LOC100274416 (V-type proton ATPase subunit C) in Zea mays

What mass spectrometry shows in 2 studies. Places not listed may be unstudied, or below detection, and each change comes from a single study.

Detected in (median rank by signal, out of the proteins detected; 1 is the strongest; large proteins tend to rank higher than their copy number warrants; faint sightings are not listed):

- leaf; no. 360 of 1200 (1 study)
- root; no. 650 of 1000 (1 study)

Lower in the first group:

- leaves of popcorn maize seedlings of the osmotic-tolerant inbred line 1824-2 | PEG osmotic stress vs control in tolerant line | 2.5× (n=3)